**PIP 38:6**

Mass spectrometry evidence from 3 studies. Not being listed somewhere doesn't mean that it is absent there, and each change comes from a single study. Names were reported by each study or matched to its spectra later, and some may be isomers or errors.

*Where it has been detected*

A549-ACE2 cells (Homo sapiens); 1 study
brain (Mus musculus); 1 study
colon (Mus musculus); 1 study
heart (Mus musculus); 1 study
kidney (Mus musculus); 1 study
liver (Mus musculus); 1 study
lung (Mus musculus); 1 study
pancreas (Mus musculus); 1 study
skeletal muscle (Mus musculus); 1 study
small intestine (Mus musculus); 1 study
spleen (Mus musculus); 1 study
stomach (Mus musculus); 1 study
testis (Mus musculus); 1 study
white adipose tissue (Mus musculus); 1 study
embryonic fibroblasts (Mus musculus); 1 study
cerebral cortex (Mus musculus); 1 study

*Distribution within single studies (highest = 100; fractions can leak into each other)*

Mus musculus: kidney 100, lung 73, brain 50, spleen 44, down to pancreas 8

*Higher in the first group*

Mboat7 knockout vs heterozygous, at E11.5, in embryonic brain cortex of C57BL/6N mice: 1.9× (n=3)
Mboat7 knockout vs heterozygous, at E12.5, in embryonic brain cortex of C57BL/6N mice: 2.9× (n=3)
neural-specific (Sox1-Cre) Mboat7 knockout vs Sox1-Cre heterozygous, at E12.5, in embryonic brain cortex of C57BL/6N mice: 3.2× (n=4)
Mboat7 knockout vs heterozygous, at E13.5, in embryonic brain cortex of C57BL/6N mice: 4.7× (n=6); this study has 2 more such comparisons

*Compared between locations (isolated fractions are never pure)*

white adipose tissue vs liver, in Mus musculus: 3.6× lower (n=3)